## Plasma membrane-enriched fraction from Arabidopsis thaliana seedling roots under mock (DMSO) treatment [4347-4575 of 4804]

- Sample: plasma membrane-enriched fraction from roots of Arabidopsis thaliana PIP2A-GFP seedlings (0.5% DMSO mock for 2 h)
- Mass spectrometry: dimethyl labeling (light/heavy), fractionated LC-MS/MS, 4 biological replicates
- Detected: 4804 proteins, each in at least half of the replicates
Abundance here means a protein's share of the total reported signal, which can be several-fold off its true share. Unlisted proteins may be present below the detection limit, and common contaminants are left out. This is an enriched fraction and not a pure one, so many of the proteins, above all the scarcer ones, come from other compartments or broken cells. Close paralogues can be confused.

rank	id	protein id	description	abundance (ppm)	known location
4347	BSL2/BSL3	Q9SJF0	Serine/threonine-protein phosphatase BSL2	0.76	cytoplasm and cell membrane
4348	HOS1	Q84JU6	E3 ubiquitin-protein ligase HOS1	0.76	nucleus and cytoplasm
4349	MORC4/MORC5	F4KAF2	Protein MICRORCHIDIA 4	0.76	nucleus
4350	PKP2	Q9FLW9	Plastidial pyruvate kinase 2	0.76	plastid and chloroplast
4351	At1g11020	AT1G11020	RING/FYVE/PHD zinc finger superfamily protein	0.75	
4352	At3g58760	AT3G58760	Integrin-linked protein kinase family	0.75	
4353	PGPS2	Q9M2W3	CDP-diacylglycerol--glycerol-3-phosphate 3-phosphatidyltransferase 2	0.74	microsome membrane and endoplasmic reticulum
4354	YAK1	Q8RWH3	Dual specificity protein kinase YAK1 homolog	0.74	
4355	CHUP1	Q9LI74	Protein CHUP1, chloroplastic	0.74	plastid and chloroplast
4356	AT3G19010	AT3G19010	2-oxoglutarate (2OG) and Fe(II)-dependent oxygenase superfamily protein	0.74	
4357	At2g34020	AT2G34020	Calcium-binding EF-hand family protein	0.74	
4358	FLK	Q9SR13	Flowering locus K homology domain	0.74	nucleus and cytoplasm
4359	At2g46900	AT2G46900	AT2G46900 protein	0.74	
4360	NRPB2	P38420	DNA-directed RNA polymerase II subunit 2	0.74	nucleus
4361	AT2G20010	AT2G20010	Protein of unknown function (DUF810)	0.73	
4362	DTX35	F4JTB3	Protein DETOXIFICATION 35	0.73	vacuole
4363	AT2G39630	AT2G39630	Nucleotide-diphospho-sugar transferases superfamily protein	0.73	
4364	AT1G70880.1	AT1G70880.1	Polyketide cyclase/dehydrase and lipid transport superfamily protein	0.72	
4365	At5g12400	AT5G12400	DNA binding	0.72	
4366	AT5G48650.1	AT5G48650.1	Nuclear transport factor 2 (NTF2) family protein with RNA binding (RRM-RBD-RNP motifs) domain	0.72	
4367	THO7B	Q9M8T6	THO complex subunit 7B	0.71	nucleus
4368	AT1G50120.1	AT1G50120.1	FUNCTIONS IN: molecular_function unknown	0.71	
4369	At3g54400	AT3G54400	Eukaryotic aspartyl protease family protein	0.71	
4370	At1g20890	AT1G20890	unknown protein	0.71	
4371	AT1G14620	AT1G14620	decoy	0.71	
4372	At5g38830	B3LFA4	Cysteine--tRNA ligase 2, cytoplasmic	0.71	cytoplasm and cytosol
4373	At1g06900	F4HNU6	Nardilysin-like	0.71	
4374	AT5G47420.1	AT5G47420.1	Tryptophan RNA-binding attenuator protein-like	0.71	
4375	SYNC2	Q9SW95	Asparagine--tRNA ligase, cytoplasmic 2	0.71	cytoplasm and cytosol
4376	AT3G33530	AT3G33530	Transducin family protein / WD-40 repeat family protein	0.7	
4377	SHM3	Q94JQ3	Serine hydroxymethyltransferase 3, chloroplastic	0.7	plastid and chloroplast
4378	AT2G30200.2	AT2G30200.2	catalytics	0.7	
4379	ATX2	P0CB22	Histone-lysine N-methyltransferase ATX2	0.7	nucleus
4380	MPT2	Q9M2Z8	Mitochondrial phosphate carrier protein 2, mitochondrial	0.7	mitochondrion
4381	AT4G36080	AT4G36080	phosphotransferases, alcohol group as acceptor	0.7	
4382	ML5	Q8VWF5	Protein MEI2-like 5	0.7	
4383	SAC1	Q7XZU3	Phosphatidylinositol-3-phosphatase SAC1	0.69	vacuole and Golgi
4384	At1g80270	Q9C977	Pentatricopeptide repeat-containing protein At1g80270, mitochondrial	0.69	mitochondrion
4385	P85	F4JNX2	Senescence/dehydration-associated protein At4g35985, chloroplastic	0.69	plastid and chloroplast
4386	GSTU9	Q9FUT0	Glutathione S-transferase U9	0.69	cytoplasm and cytosol
4387	ELP1	Q9FNA4	Elongator complex protein 1	0.68	cytoplasm and nucleus
4388	IQD17	F4JHN2	Protein IQ-DOMAIN 17	0.68	cytoplasm and cytoskeleton
4389	At4g24090	AT4G24090	unknown protein	0.68	
4390	AT1G07705.1	AT1G07705.1	NOT2 / NOT3 / NOT5 family	0.68	
4391	VPS60-1	Q9LPN5	Vacuolar protein sorting-associated protein 60.1	0.68	endosome and multivesicular body membrane
4392	At2g29210	AT2G29210	splicing factor PWI domain-containing protein	0.68	
4393	At3g05070	AT3G05070	At3g05070	0.68	
4394	DRT102	Q05212	DNA damage-repair/toleration protein DRT102	0.68	
4395	SULTR2;2	P92946	Sulfate transporter 2.2	0.67	membrane
4396	URH1	Q9SJM7	Uridine nucleosidase 1	0.67	cytoplasm
4397	ARID3	Q940Y3	AT-rich interactive domain-containing protein 3	0.67	nucleus
4398	CERK	Q6USK2	Ceramide kinase	0.67	
4399	At4g37340	AT4G37340	cytochrome P450, family 81, subfamily D, polypeptide 3	0.67	
4400	At5g12410	AT5G12410	THUMP domain-containing protein	0.67	
4401	At4g37330	AT4G37330	cytochrome P450, family 81, subfamily D, polypeptide 4	0.67	
4402	At1g27020	AT1G27020	unknown protein	0.67	
4403	AT5G23600	AT5G23600	RNA 2-phosphotransferase, Tpt1 / KptA family	0.67	
4404	CAR1/CAR8	Q9FHP6	Protein C2-DOMAIN ABA-RELATED 1	0.66	cell membrane and nucleus
4405	At1g01440	AT1G01440	Protein of unknown function (DUF3133)	0.66	
4406	AT5G27970	AT5G27970	ARM repeat superfamily protein	0.66	
4407	At5g65880	AT5G65880	unknown protein	0.66	
4408	AT5G01400.1	AT5G01400.1	HEAT repeat-containing protein	0.66	
4409	MAGO	O23676	Protein mago nashi homolog	0.65	nucleus and nucleolus
4410	AP2M	O23140	AP-2 complex subunit mu	0.65	cell membrane and membrane
4411	At3g17900	AT3G17900	unknown protein	0.65	
4412	EIF4B2	Q9SAD7	Eukaryotic translation initiation factor 4B2	0.65	nucleus
4413	ECR1	O65041	NEDD8-activating enzyme E1 catalytic subunit	0.64	nucleus
4414	PPC4-2	O81716	Probable protein phosphatase 2C 21	0.64	
4415	AT1G29850	AT1G29850	double-stranded DNA-binding family protein	0.64	
4416	FIPS5	F4KDH9	FIP1[V]-like protein	0.64	nucleus
4417	SWI3A	Q8W475	SWI/SNF complex subunit SWI3A	0.64	nucleus
4418	MES11	Q9FW03	Putative methylesterase 11, chloroplastic	0.63	plastid and chloroplast
4419	At1g34420	AT1G34420	leucine-rich repeat transmembrane protein kinase family protein	0.63	
4420	AT3G47910	AT3G47910	Ubiquitin carboxyl-terminal hydrolase-related protein	0.63	
4421	PTAC16	Q9STF2	Protein PLASTID TRANSCRIPTIONALLY ACTIVE 16, chloroplastic	0.63	plastid and chloroplast
4422	GLO5	O49506	Glycolate oxidase 3	0.62	peroxisome
4423	MED27	Q8RWM3	Mediator of RNA polymerase II transcription subunit 27	0.62	nucleus
4424	AT4G15020.2	AT4G15020.2	hAT transposon superfamily	0.62	
4425	CDC48D	Q9SCN8	Cell division control protein 48 homolog D	0.62	nucleus and cytoplasm
4426	WAKL18	Q0WNY5	Wall-associated receptor kinase-like 18	0.62	membrane
4427	ATJ10	Q8GYX8	Chaperone protein dnaJ 10	0.62	
4428	CID7	O64843	Polyadenylate-binding protein-interacting protein 7	0.62	
4429	At1g07650	C0LGE0	Probable LRR receptor-like serine/threonine-protein kinase At1g07650	0.62	membrane
4430	CID3	Q8L793	Polyadenylate-binding protein-interacting protein 3	0.61	
4431	SAC9	Q7XZU0	Probable phosphoinositide phosphatase SAC9	0.61	
4432	XTH25	Q38907	Probable xyloglucan endotransglucosylase/hydrolase protein 25	0.61	secreted and cell wall
4433	VPS36	Q9FF81	Vacuolar protein sorting-associated protein 36	0.6	endosome
4434	AHL4/AHL3	Q9FHM5	AT-hook motif nuclear-localized protein 4	0.6	nucleus
4435	RAPTOR1	Q93YQ1	Regulatory-associated protein of TOR 1	0.6	cytoplasm
4436	PUX8	F4JPR7	Plant UBX domain-containing protein 8	0.6	
4437	AT3G47550	AT3G47550	RING/FYVE/PHD zinc finger superfamily protein	0.6	
4438	HDA19	O22446	Histone deacetylase 19	0.6	nucleus
4439	AT3G47490	AT3G47490	HNH endonuclease	0.6	
4440	DTX22/DTX23	F4HPH1	Protein DETOXIFICATION 22	0.6	membrane
4441	EXO84C	Q9SY60	Exocyst complex component EXO84C	0.6	
4442	At1g04555	AT1G04555	unknown protein	0.6	
4443	AT4G37370.1	AT4G37370.1	cytochrome P450, family 81, subfamily D, polypeptide 8	0.59	
4444	LON1	P93655	Lon protease homolog 1, mitochondrial	0.59	mitochondrion
4445	FTSHI2	A8MPR5	Probable inactive ATP-dependent zinc metalloprotease FTSHI 2, chloroplastic	0.59	plastid and chloroplast
4446	AT4G25070	AT4G25070	unknown protein	0.59	
4447	PER62	Q9FKA4	Peroxidase 62	0.59	secreted
4448	UPL6	Q8RWB8	E3 ubiquitin-protein ligase UPL6	0.59	
4449	AT4G24270	AT4G24270	EMBRYO DEFECTIVE 140	0.59	
4450	PSBP1	Q42029	Oxygen-evolving enhancer protein 2-1, chloroplastic	0.58	plastid and chloroplast
4451	SCAR1	Q6AWX6	Protein SCAR1	0.58	cytoplasm and cytoskeleton
4452	HIPP06	Q9LZF1	Heavy metal-associated isoprenylated plant protein 6	0.58	cell membrane
4453	CYP71B23	Q9LTM0	Cytochrome P450 71B23	0.58	membrane
4454	At2g01680	Q9ZU96	Ankyrin repeat-containing protein At2g01680	0.58	membrane
4455	AT1G22930	AT1G22930	T-complex protein 11	0.58	
4456	NPF5.12	Q9C7U1	Protein NRT1/ PTR FAMILY 5.12	0.58	membrane
4457	CRWN3	Q9CA42	Protein CROWDED NUCLEI 3	0.58	nucleus and nucleoplasm
4458	AHK4	Q9C5U0	Histidine kinase 4	0.57	endoplasmic reticulum
4459	SQE3	Q8VYH2	Squalene epoxidase 3	0.57	membrane
4460	SSRP1	Q05153	FACT complex subunit SSRP1	0.57	nucleus and chromosome
4461	At4g15790	AT4G15790	unknown protein	0.56	
4462	CYP20-3	P34791	Peptidyl-prolyl cis-trans isomerase CYP20-3, chloroplastic	0.56	plastid and chloroplast
4463	AT5G47740.1	AT5G47740.1	Adenine nucleotide alpha hydrolases-like superfamily protein	0.56	
4464	At5g60030	AT5G60030	unknown protein	0.56	
4465	CCX5	O04034	Cation/calcium exchanger 5	0.55	cell membrane
4466	AARE	Q84LM4	Acylamino-acid-releasing enzyme	0.55	cytoplasm and nucleus
4467	At1g79020	AT1G79020	Enhancer of polycomb-like transcription factor protein	0.55	
4468	At2g27900	AT2G27900	AT2G27900 protein	0.55	
4469	ATI2	Q8VY98	ATG8-interacting protein 2	0.54	endoplasmic reticulum and membrane
4470	THO2	F4IAT2	THO complex subunit 2	0.54	nucleus
4471	ATXR3	O23372	Histone-lysine N-methyltransferase ATXR3	0.54	nucleus
4472	OEP162	Q0WMZ5	Outer envelope pore protein 16-2, chloroplastic	0.54	plastid and chloroplast
4473	CHLD	Q9SJE1	Magnesium-chelatase subunit ChlD, chloroplastic	0.54	plastid and chloroplast
4474	ELC	Q9LHG8	Protein ELC	0.54	early endosome and late endosome
4475	CYP81D11	Q9LHA1	Cytochrome P450 81D11	0.53	membrane
4476	FUT12	Q9FX97	Putative fucosyltransferase-like protein	0.53	Golgi
4477	At2g40980	AT2G40980	Protein kinase superfamily protein	0.53	
4478	ERDJ3A	Q9SR96	DnaJ protein ERDJ3A	0.53	endoplasmic reticulum
4479	SKM1	O82318	Leucine-rich repeat receptor-like serine/threonine-protein kinase SKM1	0.53	cell membrane
4480	CRK8	Q9FX86	CDPK-related kinase 8	0.52	membrane
4481	DRG2/DRG1	Q9CAI1	Developmentally-regulated G-protein 2	0.52	cytoplasm
4482	CYP22	Q9ZVJ4	Peptidyl-prolyl cis-trans isomerase CYP22	0.52	
4483	AT1G58110	AT1G58110	Basic-leucine zipper (bZIP) transcription factor family protein	0.51	
4484	At2g43235	AT2G43235	unknown protein	0.51	
4485	AT1G19140.1	AT1G19140.1	FUNCTIONS IN: molecular_function unknown	0.51	
4486	CBR2	P83291	NADH-cytochrome b5 reductase-like protein	0.51	mitochondrion
4487	At1g03530	AT1G03530	nuclear assembly factor 1	0.5	
4488	POT12	O80739	Putative potassium transporter 12	0.5	cell membrane
4489	HDA6	Q9FML2	Histone deacetylase 6	0.5	nucleus and nucleolus
4490	MYOB1	F4HXQ7	Myosin-binding protein 1	0.5	endomembrane system
4491	At4g21520	AT4G21520	Transducin/WD40 repeat-like superfamily protein	0.49	
4492	TOP2	P30182	DNA topoisomerase 2	0.49	
4493	PRXIIE	Q949U7	Peroxiredoxin-2E, chloroplastic	0.49	plastid and chloroplast
4494	PRP39-1	Q93ZR3	Pre-mRNA-processing factor 39-1	0.49	nucleus
4495	At5g19100	AT5G19100	Eukaryotic aspartyl protease family protein	0.49	
4496	AT2G17930.1	AT2G17930.1	Phosphatidylinositol 3- and 4-kinase family protein with FAT domain	0.49	
4497	GGP3	Q9M0A5	Gamma-glutamyl peptidase 3	0.49	cytoplasm and cytosol
4498	At3g04470	AT3G04470	Ankyrin repeat family protein	0.49	
4499	TIC55	Q9SK50	Protein TIC 55, chloroplastic	0.49	plastid and chloroplast
4500	AT1G25211.1	AT1G25211.1	F-box family protein	0.49	
4501	At1g53050	AT1G53050	Protein kinase superfamily protein	0.49	
4502	HISN4	Q9SZ30	Imidazole glycerol phosphate synthase hisHF, chloroplastic	0.49	plastid and chloroplast
4503	EXO70C2	Q9FFX6	Exocyst complex component EXO70C2	0.48	cytoplasm
4504	At5g50860	AT5G50860	Protein kinase superfamily protein	0.48	
4505	HSP70-17	F4JMJ1	Heat shock 70 kDa protein 17	0.48	endoplasmic reticulum
4506	GYRA	Q9CAF6	DNA gyrase subunit A, chloroplastic/mitochondrial	0.48	plastid and chloroplast
4507	NSP3	O04318	Thiohydroximate-O-sulfate sulfur/sulfate-lyase (nitrile-forming) NSP3	0.48	
4508	At1g05350	O23034	Ubiquitin-like modifier-activating enzyme 5	0.48	
4509	SEOB	Q9SS87	Protein SIEVE ELEMENT OCCLUSION B	0.48	
4510	AT3G50620	AT3G50620	P-loop containing nucleoside triphosphate hydrolases superfamily protein	0.48	
4511	AT5G58370	AT5G58370	P-loop containing nucleoside triphosphate hydrolases superfamily protein	0.47	
4512	At5g27670	Q94F49	Probable histone H2A.5	0.47	nucleus and chromosome
4513	ATL16	Q9LSW9	RING-H2 finger protein ATL16	0.47	membrane
4514	At5g64690	AT5G64690	neurofilament triplet H protein-related	0.47	
4515	AT3G62010	AT3G62010	unknown protein	0.46	
4516	AT3G23570.1	AT3G23570.1	alpha/beta-Hydrolases superfamily protein	0.46	
4517	FLOT1	Q501E6	Flotillin-like protein 1	0.46	cell membrane and membrane
4518	AT3G04260.1	AT3G04260.1	plastid transcriptionally active 3	0.46	
4519	FUT11	Q9LJK1	Glycoprotein 3-alpha-L-fucosyltransferase A	0.46	Golgi
4520	At1g12150	Q9FWW5	WEB family protein At1g12150	0.46	
4521	At3g61690	AT3G61690	nucleotidyltransferases	0.45	
4522	TSA1	Q42529	Tryptophan synthase alpha chain, chloroplastic	0.45	plastid and chloroplast
4523	At2g16870	AT2G16870	Disease resistance protein (TIR-NBS-LRR class) family	0.44	
4524	AT1G58025	AT1G58025	DNA-binding bromodomain-containing protein	0.44	
4525	RLP29	Q9SJH6	Receptor like protein 29	0.44	cell membrane
4526	RFC5	Q9CAQ8	Replication factor C subunit 5	0.44	nucleus
4527	PGL3	Q84WW2	6-phosphogluconolactonase 3, chloroplastic	0.44	plastid and chloroplast
4528	CSY2	Q9LXS6	Citrate synthase 2, peroxisomal	0.44	peroxisome
4529	NET2D	F4IJK1	Protein NETWORKED 2D	0.43	
4530	BDG3	O22977	Probable lysophospholipase BODYGUARD 3	0.43	cell membrane and secreted
4531	XI-I	Q0WPU1	Myosin-15	0.43	cytoplasm and nucleus
4532	UGT74B1	O48676	UDP-glycosyltransferase 74B1	0.43	
4533	WHY2	Q8VYF7	Single-stranded DNA-binding protein WHY2, mitochondrial	0.42	mitochondrion
4534	EAF1B/EAF1A	F4J7T2	Chromatin modification-related protein EAF1 B	0.42	nucleus
4535	At1g80870	Q9SAH3	Putative receptor-like protein kinase At1g80870	0.42	cell membrane
4536	UBP1B	Q9LQI9	Oligouridylate-binding protein 1B	0.42	nucleus
4537	At2g40660	AT2G40660	Nucleic acid-binding, OB-fold-like protein	0.42	
4538	At2g26110	AT2G26110	Protein of unknown function (DUF761)	0.42	
4539	BZIP16	Q501B2	bZIP transcription factor 16	0.42	nucleus
4540	GRP3	Q9SL15	Glycine-rich protein 3	0.41	secreted and extracellular space
4541	AT5G25770	AT5G25770	alpha/beta-Hydrolases superfamily protein	0.41	
4542	At2g22530	AT2G22530	Alkaline-phosphatase-like family protein	0.41	
4543	At1g65280	AT1G65280	DNAJ heat shock N-terminal domain-containing protein	0.41	
4544	At1g04200	AT1G04200	FUNCTIONS IN: molecular_function unknown	0.41	
4545	PCMP-H33	O82380	Pentatricopeptide repeat-containing protein At2g29760, chloroplastic	0.41	plastid and chloroplast
4546	NPF1.2	Q9M817	Protein NRT1/ PTR FAMILY 1.2	0.41	cell membrane
4547	SAC8	Q96328	Phosphoinositide phosphatase SAC8	0.41	endoplasmic reticulum
4548	TATB	Q9XH75	Sec-independent protein translocase protein TATB, chloroplastic	0.41	plastid and chloroplast
4549	NLE1	Q9FLX9	Notchless protein homolog	0.41	nucleus and nucleolus
4550	MO1	O81815	Monooxygenase 1	0.41	
4551	MLO8/MLO9	O22757	MLO-like protein 8	0.4	membrane
4552	At4g33400	AT4G33400	Vacuolar import/degradation, Vid27-related protein	0.4	
4553	At1g16520	AT1G16520	unknown protein	0.4	
4554	GT19	Q9SUW1	Probable xyloglucan galactosyltransferase GT19	0.4	Golgi
4555	SCL34	P0C884	Scarecrow-like protein 34	0.4	nucleus
4556	XLG2	C6KIE6	Extra-large guanine nucleotide-binding protein 2	0.4	nucleus
4557	AT4G39420	AT4G39420	unknown protein	0.4	
4558	At4g37250	C0LGS3	Probable LRR receptor-like serine/threonine-protein kinase At4g37250	0.4	membrane
4559	AT4G31080	AT4G31080	Protein of unknown function (DUF2296)	0.4	
4560	At2g18110	Q9SI20	Elongation factor 1-delta 2	0.4	
4561	BXL4	Q9FLG1	Beta-D-xylosidase 4	0.4	secreted
4562	HSP23.5	Q9FGM9	23.5 kDa heat shock protein, mitochondrial	0.39	mitochondrion
4563	At3g61670	AT3G61670	Protein of unknown function (DUF3133)	0.39	
4564	AT5G43400.1	AT5G43400.1	Uncharacterised conserved protein UCP015417, vWA	0.39	
4565	TOR	Q9FR53	Serine/threonine-protein kinase TOR	0.39	cytoplasm and nucleus
4566	MHX	O22252	Magnesium/proton exchanger	0.39	vacuole
4567	ABCC11	Q9C8H1	ABC transporter C family member 11	0.39	membrane
4568	At5g13310	AT5G13310	unknown protein	0.39	
4569	AT3G59390	AT3G59390	unknown protein	0.39	
4570	AGD12	Q9FVJ3	ADP-ribosylation factor GTPase-activating protein AGD12	0.39	Golgi and cell membrane
4571	ADK	Q9ZUU1	Adenylate kinase 1, chloroplastic	0.38	plastid and chloroplast
4572	CRWN1	F4HRT5	Protein CROWDED NUCLEI 1	0.38	nucleus and nucleoplasm
4573	RHM3	Q9LH76	Trifunctional UDP-glucose 4,6-dehydratase/UDP-4-keto-6-deoxy-D-glucose 3,5-epimerase/UDP-4-keto-L-rhamnose-reductase RHM3	0.38	
4574	AMY3	Q94A41	Alpha-amylase 3, chloroplastic	0.37	plastid and chloroplast
4575	AT1G64050	AT1G64050	unknown protein	0.37	